NARS2 (Asparaginyl-tRNA synthetase) in Sus scrofa [A0A287B763]

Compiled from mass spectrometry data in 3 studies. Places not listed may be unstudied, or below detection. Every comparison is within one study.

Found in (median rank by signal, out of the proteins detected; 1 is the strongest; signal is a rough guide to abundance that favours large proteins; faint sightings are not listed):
- oocytes — no. 420 of 1700 (1 study)
- caudate nucleus — no. 3200 of 5100 (1 study)
- anterior pituitary cells — no. 3600 of 6400 (1 study)